== hat-1 (Histone acetyltransferase type B catalytic subunit), Neurospora crassa ==

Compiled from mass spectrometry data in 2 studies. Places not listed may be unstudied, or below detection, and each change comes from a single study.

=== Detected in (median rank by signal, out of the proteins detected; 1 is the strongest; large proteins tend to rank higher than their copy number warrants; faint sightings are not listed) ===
conidia	#1500 of 3600 (1 study)
mycelium	#1600 of 3600 (1 study)
cultured cells	#1600 of 2800 (1 study)